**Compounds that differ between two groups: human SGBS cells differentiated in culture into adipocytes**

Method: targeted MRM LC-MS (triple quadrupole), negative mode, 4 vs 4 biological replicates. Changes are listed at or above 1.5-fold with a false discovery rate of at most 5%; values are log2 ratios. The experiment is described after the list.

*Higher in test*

| compound | log2 fold change | replicates agreeing |
| --- | --- | --- |
| Glycerol 3-phosphate | +4.4 | 4/4 |
| 3-Phosphoglyceric acid | +4.1 | 4/4 |
| Fumaric acid | +4.0 | 4/4 |
| Phosphoenolpyruvic acid | +4.0 | 4/4 |
| Malonyl-CoA | +4.0 | 4/4 |
| Oxaloacetic acid | +3.6 | 4/4 |
| Glucose 6-phosphate | +3.6 | 4/4 |
| Acetyl-CoA | +3.5 | 4/4 |
| Glyceraldehyde 3-phosphate | +3.5 | 4/4 |
| Sedoheptulose 7-phosphate | +3.5 | 4/4 |
| Ribulose 5-phosphate | +3.3 | 4/4 |
| Ribose 5-phosphate | +3.3 | 4/4 |
| Malic acid | +3.3 | 4/4 |
| Fructose 6-phosphate | +3.2 | 4/4 |
| Pyruvic acid | +3.1 | 4/4 |
| Lactic acid | +3.1 | 4/4 |
| Fructose 1,6-bisphosphate | +2.8 | 4/4 |
| Alanine | +1.6 | 4/4 |

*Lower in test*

| metabolite | log2 fold change | replicates agreeing |
| --- | --- | --- |
| Glutamic acid | -1.8 | 4/4 |

The comparison: rosiglitazone vs untreated differentiation. Human SGBS preadipocytes were differentiated for 12 days with or without rosiglitazone. Rosiglitazone is a thiazolidinedione that activates PPARG, the master regulator of fat-cell formation, and it is normally part of the SGBS differentiation cocktail. Intracellular metabolites of central carbon metabolism were measured by targeted LC-MS.

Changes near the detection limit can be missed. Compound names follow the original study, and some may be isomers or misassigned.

Rosiglitazone raises intermediates across glycolysis, the pentose phosphate pathway and the TCA cycle. It also raises glycerol 3-phosphate, the backbone for triglyceride synthesis, and acetyl-CoA and malonyl-CoA, the substrates of fatty acid synthesis; glutamate falls. Cells without rosiglitazone differentiate less completely, so this comparison largely contrasts more mature with less mature adipocytes.